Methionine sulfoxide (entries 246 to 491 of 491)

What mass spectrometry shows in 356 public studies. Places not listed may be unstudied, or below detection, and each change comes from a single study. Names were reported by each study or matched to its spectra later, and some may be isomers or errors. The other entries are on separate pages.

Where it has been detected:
- tumor-infiltrating neutrophils (Mus musculus); 1 study
- cecum (Mus musculus with microbial community); 1 study
- intestinal epithelial cells (Mus musculus); 1 study
- Fh1fl/fl cells (Mus musculus); 1 study
- Fh1-/- cells (Mus musculus); 1 study
- kidney epithelial cells (Mus musculus); 1 study
- mesenchymal stem cells (Mus musculus); 1 study
- spleen B cells (Mus musculus); 1 study
- lung airways (Mus musculus); 1 study
- spleen and lymph node CD8+ T cells (Mus musculus); 1 study
- cecal contents (Mus musculus with Eggerthella lenta); 1 study
- large intestine contents (Mus musculus); 1 study
- large intestine contents (Mus musculus with Eggerthella lenta); 1 study
- small intestine contents (Mus musculus with Eggerthella lenta); 1 study
- choroid plexus (Mus musculus); 1 study
- spleen macrophages (Mus musculus); 1 study
- liver macrophages (Mus musculus); 1 study
- cultured kidney cells (Mus musculus); 1 study
- fetal brain (Mus musculus); 1 study
- fetal heart (Mus musculus); 1 study
- fetal liver (Mus musculus); 1 study
- placenta (Mus musculus); 1 study
- MEL cells (Mus musculus); 1 study
- erythroid progenitor cells (Mus musculus); 1 study
- small intestine (Mus musculus); 1 study
- embryonic liver (Mus musculus); 1 study
- embryonic cerebrospinal fluid (Mus musculus); 1 study
- colon mucosa (Mus musculus); 1 study
- CAR-T cells (Mus musculus); 1 study
- cortex (Mus musculus); 1 study
- stomach contents (Mus musculus); 1 study
- proximal small intestine contents (Mus musculus); 1 study
- mid small intestine contents (Mus musculus); 1 study
- distal small intestine contents (Mus musculus); 1 study
- white adipose tissue (Mus musculus); 1 study
- amygdala (Mus musculus); 1 study
- bronchoalveolar lavage fluid (Mus musculus); 1 study
- bone marrow-derived macrophages (Mus musculus with Escherichia coli); 1 study
- cerebral cortex (Mus musculus); 1 study
- extensor digitorum longus muscle (Mus musculus); 1 study
- soleus muscle (Mus musculus); 1 study
- 3T3-L1 cells (Mus musculus); 1 study
- natural killer cells (Mus musculus); 1 study
- portal vein plasma (Mus musculus); 1 study
- small cell lung cancer cells (Mus musculus); 1 study
- splenic Tfh cells (Mus musculus); 1 study
- edible part (Musa acuminata); 1 study
- edible part (Ocimum basilicum); 1 study
- blood serum (Oncorhynchus mykiss); 1 study
- rumen fluid (Ovis aries); 1 study
- coral (Pavona decussata); 1 study
- red blood cells (Plasmodium falciparum with Homo sapiens); 1 study
- cultured cells (Porphyromonas gingivalis); 1 study
- cultured cells (Prochlorococcus marinus); 1 study
- cultured cells (Prochlorococcus marinus with Prochlorococcus phage P-SSP7); 1 study
- duodenum (Rattus norvegicus); 1 study
- ileum (Rattus norvegicus); 1 study
- brain (Rattus norvegicus); 1 study
- hippocampus (Rattus norvegicus); 1 study
- cecum (Rattus norvegicus); 1 study
- esophageal epithelium (Rattus norvegicus); 1 study
- cortex (Rattus norvegicus); 1 study
- hypothalamus (Rattus norvegicus); 1 study
- gastrocnemius muscle (Rattus norvegicus); 1 study
- skeletal muscle (vastus lateralis) (Rattus norvegicus); 1 study
- kidney (Rattus norvegicus); 1 study
- adrenal gland (Rattus norvegicus); 1 study
- colon (Rattus norvegicus); 1 study
- spleen (Rattus norvegicus); 1 study
- ovary (Rattus norvegicus); 1 study
- lung (Rattus norvegicus); 1 study
- small intestine (Rattus norvegicus); 1 study
- white adipose tissue (Rattus norvegicus); 1 study
- vena cava (Rattus norvegicus); 1 study
- cerebrospinal fluid (Rattus norvegicus); 1 study
- cultured cells (Salmonella enterica); 1 study
- leaf (Solanum lycopersicum); 1 study
- edible part (Solanum lycopersicum); 1 study
- edible part (Solanum tuberosum); 1 study
- edible part (Spinacia oleracea); 1 study
- midgut contents (Spodoptera frugiperda); 1 study
- cultured cells (Streptococcus gordonii); 1 study
- cultured cells (Streptococcus mutans); 1 study
- cultured cells (Streptococcus oralis); 1 study
- feces (Sus scrofa); 1 study
- feces (Sus scrofa with Escherichia coli); 1 study
- cultured cells (Synechococcus elongatus); 1 study
- flag leaf (Triticum aestivum); 1 study
- cultured cells (Veillonella parvula); 1 study
- seed (Vigna unguiculata); 1 study
- tadpole (Xenopus tropicalis); 1 study
- tail (Xenopus tropicalis); 1 study
- whole tadpole (Xenopus tropicalis); 1 study
- edible part (Zea mays); 1 study
- gut (microbial community with Mus musculus); 1 study
- small intestine contents (microbial community with Mus musculus); 1 study
- cecal contents (microbial community with Mus musculus); 1 study
- feces (microbial community); 1 study
- sewage sludge (microbial community); 1 study
- feces (microbial community with Canis lupus); 1 study
- feces (microbial community with Felis margarita); 1 study
- feces (microbial community with Mandrillus sphinx); 1 study
- feces (microbial community with Pan troglodytes); 1 study
- feces (microbial community with Panthera pardus); 1 study
- feces (microbial community with Panthera tigris); 1 study
- feces (microbial community with Varecia variegata); 1 study
- dental plaque (microbial community with Homo sapiens); 1 study
- feces (microbial community with Canis lupus familiaris); 1 study
- lake water (microbial community); 1 study
- coastal seawater (microbial community); 1 study
- open ocean seawater (microbial community); 1 study
- surface seawater (microbial community); 1 study
- deep chlorophyll maximum (microbial community); 1 study
- oceanic water column (microbial community); 1 study

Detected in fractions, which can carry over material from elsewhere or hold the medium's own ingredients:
- HL-1 cells, culture medium (Mus musculus); 2 studies
- culture medium (Mus musculus); 2 studies
- root exudate (Avena barbata); 1 study
- cultured cells, culture medium (Eggerthella lenta); 1 study
- cultured cells, ethyl acetate extract of culture broth (Escherichia coli); 1 study
- cultured cells, culture medium (Escherichia coli); 1 study
- endometrial mesenchymal stem cells, culture medium (Homo sapiens); 1 study
- HT-29 cells, culture medium (Homo sapiens); 1 study
- Caco-2 cells, culture medium (Homo sapiens); 1 study
- cardiac fibroblasts, culture medium (Homo sapiens); 1 study
- culture medium (Homo sapiens); 1 study
- CAR-T cells, culture medium (Homo sapiens); 1 study
- erythrocyte culture medium, culture medium (Homo sapiens); 1 study
- erythrocyte culture medium, culture medium (Homo sapiens with Babesia divergens); 1 study
- C2C12 myotubes, culture medium (Mus musculus); 1 study
- heart interstitial fluid, interstitial fluid (Mus musculus); 1 study
- kidney interstitial fluid, interstitial fluid (Mus musculus); 1 study
- liver interstitial fluid, interstitial fluid (Mus musculus); 1 study
- lung interstitial fluid, interstitial fluid (Mus musculus); 1 study
- mesenchymal stem cells, cytosol (Mus musculus); 1 study
- mesenchymal stem cells, mitochondria (Mus musculus); 1 study
- HEC-1-A cells, culture medium (Streptococcus pyogenes with Homo sapiens); 1 study
- cultured cells, culture medium (Veillonella parvula); 1 study
- culture medium (microbial community with Mus musculus); 1 study

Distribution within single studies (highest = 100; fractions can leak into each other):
- Mus musculus: lung 100, kidney 97, heart 56, liver 23

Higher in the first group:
- Rickettsia parkeri infection (4 days) vs mock-infected [human A549 cells]: 1.5-fold (n=5)
- doxycycline (endogenous NRF2 knockdown, full-length NRF2 rescue) vs no doxycycline [human A549 lung cancer cells with doxycycline-inducible NRF2 shRNA and shRNA-resistant full-length NRF2]: 1.9-fold (n=4)
- germ-free vs conventional microbiota, at ZT17 [amygdala of adult male mice]: 1.7-fold (n=8)
- 60 min vs 0 min after glucose tolerance test without GLP-1, late fasting [blood plasma of fasting northern elephant seals]: 1.9-fold (n=5)
- 5-FU vs untreated, in tumor-bearing mice [blood plasma of BALB/c mice]: 1.7-fold (n=6)
- septic shock with gram-negative bloodstream infection vs ICU controls [blood plasma of adult intensive care unit patients]: 1.6-fold (n=21)
- metronidazole vs untreated [serum of C57BL/6J mice bearing orthotopic PDAC tumors]: 1.7-fold (n=5)
- sepsis-induced indirect ARDS vs non-ARDS controls [serum of human adults]: 2.1-fold (n=30)
- DSS colitis (1.5% DSS for 5 days) vs control [cecal contents of C57BL/6 mice]: 5-fold (n=5)
- 129S1 vs C57BL/6J [cecal contents of male 129S1 mice fed a high-fat diet vs cecal contents of male C57BL/6J mice fed a high-fat diet]: 3.1-fold (n=6)
- 129S6 vs C57BL/6J [cecal contents of male 129S6 mice fed a high-fat diet vs cecal contents of male C57BL/6J mice fed a high-fat diet]: 2.8-fold (n=6)
- 14SM colonization vs germ-free, both on fiber-free diet [cecal contents of BALB/c mice colonized with a 14-member synthetic human gut microbiota vs cecal contents of germ-free BALB/c mice]: 1.5-fold (n=4)
- lactate plus nitrate vs nitrate alone [Veillonella parvula cells grown anaerobically in SK medium]: 2.4-fold (n=3)
- lactate plus nitrate vs nitrate alone [spent culture medium of Veillonella parvula grown anaerobically in SK medium]: 1.7-fold (n=3)
- 2 h after SAM withdrawal vs 0 h [SAM1 SAM2 double-knockout Saccharomyces cerevisiae cells (CEN.PK)]: 19-fold (n=3)
- 4 h after SAM withdrawal vs 0 h [SAM1 SAM2 double-knockout Saccharomyces cerevisiae cells (CEN.PK)]: 57-fold (n=3)
- 6 h after SAM withdrawal vs 0 h [SAM1 SAM2 double-knockout Saccharomyces cerevisiae cells (CEN.PK)]: 66-fold (n=3)
- 15 h after SAM withdrawal vs 0 h [SAM1 SAM2 double-knockout Saccharomyces cerevisiae cells (CEN.PK)]: 120-fold (n=3)
- early stage ESCC tumour vs normal tissue [esophageal mucosa tissue from people with or without esophageal squamous cell carcinoma]: 2.1-fold (n=16)
- Clostridia consortium colonization vs germ-free [feces of germ-free C57BL/6 mice]: 2.6-fold (n=4)
- week 4 vs week 1 after diagnosis [stool of people with primary Clostridioides difficile infection]: 1.8-fold (n=36)
- age 24 months vs birth [feces of infants and young children]: 4-fold (n=40)
- specific pathogen free microbiota vs germ-free [feces of adult male C57BL/6 mice]: 1.7-fold (n=6)
- high temperature vs control temperature, 7 days [flag leaves of bread wheat cultivar Sonalika]: 3.4-fold (n=6)
- glial Ak1 knockdown vs no knockdown, both with neuronal alpha-synuclein [heads of adult Drosophila melanogaster]: 1.7-fold (n=3)
- 1000 nM methotrexate (24 h) vs vehicle [human K562 cells]: 2.3-fold (n=10)
- day 1 vs day 7 after birth [liver of C57BL/6 mice]: 2.3-fold (n=3)
- hSPAR overexpression vs empty vector [human MDA-MB-231 breast cancer cells]: 4.8-fold (n=3)
- hSPAR-C overexpression vs empty vector [human MDA-MB-231 breast cancer cells]: 6.2-fold (n=3)
- SHIN1 (1.25 uM) vs vehicle, both in 2000 nM folic acid [mouse erythroleukemia (MEL) cells]: 1.8-fold (n=3)
- adaptation to 25 uM cystine for 4 weeks vs control [human MiaPaCa-2 pancreatic cancer cells]: 2.1-fold (n=3)
- enzalutamide vs vehicle [16D human prostate cancer xenograft tumors in NSG mice]: 2.5-fold (n=3)
- melanized pupae vs red-eye pupae [whole pupae of the alfalfa leafcutting bee Megachile rotundata]: 3.3-fold (n=20)
- 35 °C vs 25 °C germination, both dark and 80% water [seeds of cowpea (Vigna unguiculata)]: 75000-fold (n=3)
- 5-FU vs untreated, in tumor-bearing mice [skeletal muscle of BALB/c mice]: 2.9-fold (n=6)
- maturity period vs expansion period [son bulbs of field-grown Corydalis yanhusuo]: 2.1-fold (n=3)
- cholelithiasis with Liver-Gallbladder Damp-Heat syndrome vs healthy [urine of adults with cholelithiasis vs urine of adults]: 2.6-fold (n=28)

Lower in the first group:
- MDI differentiation day 2 vs undifferentiated [mouse 3T3-L1 cells]: 1.6-fold (n=3)
- MDI differentiation day 8 vs undifferentiated [mouse 3T3-L1 cells]: 2-fold (n=3)
- 786-M2A ccRCC cells vs HK2 renal epithelial cells [human 786-M2A clear cell renal carcinoma metastatic cells cultured in Plasmax with 2.5% FBS vs human HK2 renal proximal tubule epithelial cells cultured in Plasmax with 2.5% FBS]: 1.6-fold (n=12)
- BST204 100 mg/kg plus 5-FU vs 5-FU alone, in tumor-bearing mice [blood plasma of BALB/c mice]: 2.1-fold (n=6)
- BST204 200 mg/kg plus 5-FU vs 5-FU alone, in tumor-bearing mice [blood plasma of BALB/c mice]: 1.8-fold (n=6)
- high-dose glucagon infusion 4 h vs before infusion [blood plasma of healthy adults with overweight or obesity]: 1.6-fold (n=10)
- nonalcoholic fatty liver disease vs healthy control [blood plasma of adult humans]: 1.9-fold (n=18)
- 3 h after moderate-intensity exercise vs before exercise [blood plasma of untrained adult men in the moderate-intensity exercise arm]: 1.5-fold (n=9)
- 3 h after sprint-interval exercise vs before exercise [blood plasma of untrained adult men in the sprint-interval exercise arm]: 1.6-fold (n=10)
- 4 days after weaning vs at weaning, in calm male calves [serum of Brahman calves]: 1.8-fold (n=5)
- 15% frankfurter diet vs chow control [serum of female Apc Min/+ mice]: 3.4-fold (n=9)
- offspring high-fat diet vs control diet, mothers on control diet [serum of adult male C57BL/6J mice]: 2.3-fold (n=7)
- TgLC vs TgL mice after tamoxifen, both fed [serum of adult mice]: 2.8-fold (n=4)
- fasted vs fed in TgL mice after tamoxifen [serum of adult mice]: 14-fold (n=4)
- high-fat diet (placebo water) vs chow diet [cecal contents of C57BL/6J mice]: 2.8-fold (n=3)
- vancomycin vs placebo, both on high-fat diet [cecal contents of 129S1/SvImJ mice]: 1.8-fold (n=4)
- metronidazole vs placebo, both on high-fat diet [cecal contents of C57BL/6J mice]: 3-fold (n=4)
- vancomycin vs placebo, both on high-fat diet [cecal contents of C57BL/6J mice]: 5.3-fold (n=4)
- amoxicillin vs vehicle [luminal contents of the cecum of C57BL/6 mice]: 2-fold (n=6)
- fiber-rich vs fiber-free diet, both colonized with 14SM [cecal contents of BALB/c mice colonized with a 14-member synthetic human gut microbiota]: 4.9-fold (n=4)
- CNS leukemia vs healthy control [cerebrospinal fluid of adult NOD-SCID mice]: 2.9-fold (n=4)
- amoxicillin vs vehicle [luminal contents of the colon of C57BL/6 mice]: 2.7-fold (n=5)
- histone H3 H113N mutant vs wild type [Saccharomyces cerevisiae cells grown in synthetic complete medium]: 1.5-fold (n=5)
- 5% D-tagatose vs no D-tagatose, both with 0.2% glucose [Streptococcus gordonii DL1 cells grown in chemically defined medium with 0.2% glucose]: 2.2-fold (n=4)
- 2 h methionine removal vs 0 h (methionine-supplemented) [met6 knockout Saccharomyces cerevisiae CEN.PK cells]: 27-fold (n=3)
- 4 h methionine removal vs 0 h (methionine-supplemented) [met6 knockout Saccharomyces cerevisiae CEN.PK cells]: 23-fold (n=3)
- 15 h methionine removal vs 0 h (methionine-supplemented) [met6 knockout Saccharomyces cerevisiae CEN.PK cells]: 19-fold (n=3)
- 0.15 mM MnCl2 for 60 min vs untreated, yqgC sodA deletion [Bacillus subtilis CU1065 cells grown in LB]: 2.3-fold (n=3)
- 48 h vs 6 h of growth in BHI-R medium [anaerobic liquid cultures of Eggerthella lenta (cells and medium)]: 16-fold (n=3)
- 48 h vs 6 h of growth in CHG-R medium [anaerobic liquid cultures of Eggerthella lenta (cells and medium)]: 11-fold (n=3)
- 48 h vs 6 h of growth in Gifu-R medium [anaerobic liquid cultures of Eggerthella lenta (cells and medium)]: 7.6-fold (n=3)
- 48 h vs 6 h of growth in Mega medium [anaerobic liquid cultures of Fusobacterium nucleatum (cells and medium)]: 1.7-fold (n=3)
- medium after 10 h of activated T cell culture vs blank medium at 10 h [culture medium conditioned by activated mouse OT-I CD8+ T cells vs cell culture medium without cells, incubated for 10 h]: 2-fold (n=3)
- medium after 30 h of activated T cell culture vs blank medium at 30 h [culture medium conditioned by activated mouse OT-I CD8+ T cells vs cell culture medium without cells, incubated for 30 h]: 1.6-fold (n=3)
- medium after 48 h of activated T cell culture vs blank medium at 48 h [culture medium conditioned by activated mouse OT-I CD8+ T cells vs cell culture medium without cells, incubated for 48 h]: 2.8-fold (n=3)
- Bacteroides acidifaciens colonization vs germ-free [feces of germ-free C57BL/6 mice]: 3-fold (n=4)
- Escherichia coli colonization vs germ-free [feces of germ-free C57BL/6 mice]: 2.2-fold (n=3)
- clindamycin with placebo (days 26-28) vs baseline [feces of healthy adult domestic shorthair cats]: 2-fold (n=8)
- clindamycin with synbiotic (end of 21-day treatment) vs baseline [feces of healthy adult domestic shorthair research cats]: 3.3-fold (n=7)
- 11 Gy irradiation vs not irradiated, both after iron dextran infusion [stool of mice]: 2.2-fold (n=4)
- 48 h fasting vs control [gastrocnemius muscle of 4-month-old male C57BL/6J mice]: 2.7-fold (n=4)
- KPC tumor-bearing vs saline control, young mice [gastrocnemius muscle of young (8-week-old) male mice]: 1.9-fold (n=5)
- LPS (3 mg/kg, 18 h) vs sham control [hearts of young adult (10-week-old) male C57BL/6J mice]: 2.6-fold (n=6)
- MuRF1 shRNA vs scrambled shRNA, no stretch [culture medium of HL-1 atrial cardiomyocyte cells transduced with MuRF1 shRNA adenovirus vs culture medium of HL-1 atrial cardiomyocyte cells transduced with scrambled shRNA adenovirus]: quantified only in Scramble no stretch (n=6)
- MuRF1 shRNA vs scrambled shRNA, after 6 h stretch [culture medium of HL-1 atrial cardiomyocyte cells transduced with MuRF1 shRNA adenovirus vs culture medium of HL-1 atrial cardiomyocyte cells transduced with scrambled shRNA adenovirus]: quantified only in Scramble stretch (n=6)
- methionine removal vs methionine present, both cystine-deprived [human HT1080 fibrosarcoma cells]: 2-fold (n=3)
- involution day 4 vs lactation day 10 [liver of female rats]: 2.1-fold (n=4)
- involution day 6 vs lactation day 10 [liver of female rats]: 2.4-fold (n=5)
- involution day 8 vs lactation day 10 [liver of female rats]: 2.9-fold (n=5)
- involution day 10 vs lactation day 10 [liver of female rats]: 2.5-fold (n=4)
- day 21 vs day 7 after birth [liver of C57BL/6 mice]: 2.6-fold (n=5)
- day 28 vs day 7 after birth [liver of C57BL/6 mice]: 5.2-fold (n=5)
- ozone vs air, both on control water [lung tissue of adult male C57BL/6J mice]: 1.6-fold (n=8)
- hypoxia vs normoxia [mitochondrial fraction of mouse bone marrow mesenchymal stem cells, cultured]: 1.8-fold (n=4)
- anticyclonic vs cyclonic eddy center, 20 m above deep chlorophyll maximum [suspended particulate matter from the North Pacific Subtropical Gyre collected on 0.2 um filters]: 13-fold (n=3)
- BST204 100 mg/kg plus 5-FU vs 5-FU alone, in tumor-bearing mice [skeletal muscle of BALB/c mice]: 2.5-fold (n=6)
- BST204 200 mg/kg plus 5-FU vs 5-FU alone, in tumor-bearing mice [skeletal muscle of BALB/c mice]: 2.3-fold (n=6)
- grass-fed (pasture-finished) vs grain-fed [longissimus dorsi muscle (ribeye) of Black Angus cattle]: 1.9-fold (n=8)
- Berkeley sickle cell disease vs wild type [CD11b-positive macrophages isolated from spleen of female mice]: 2-fold (n=10)
- fasting for 4 hours vs fed ad libitum [whole Caenorhabditis elegans worms]: 1.8-fold (n=3)

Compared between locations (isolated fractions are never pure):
- galea vs brain, day 3 post-infection [Mus musculus tissue homogenate supernatant]: 5.1-fold higher (n=5)
- kidney vs liver [Mus musculus]: 3.4-fold higher (n=3)
- liver vs heart [Mus musculus]: 2.8-fold lower (n=8)
- liver vs heart interstitial fluid [Mus musculus interstitial fluid]: 6.9-fold lower (n=8)
- lung vs heart [Mus musculus]: 1.9-fold higher (n=7)
- lung vs heart interstitial fluid [Mus musculus interstitial fluid]: 1.7-fold higher (n=8)
- portal vein vs cardiac plasma, 129S1 mice [Mus musculus]: 3.2-fold lower (n=6)
- portal vein vs cardiac plasma, 129S6 mice [Mus musculus]: 4.3-fold lower (n=6)
- sea-ice meltwater vs seawater [particulate matter from sea-ice meltwater near Palmer Station, western Antarctic Peninsula vs particulate matter from surface seawater near Palmer Station, western Antarctic Peninsula]: 3.3-fold lower (n=3)
- deep chlorophyll maximum vs surface [suspended particulate matter from the North Pacific Subtropical Gyre collected on 0.2 um filters]: 3.2-fold lower (n=33)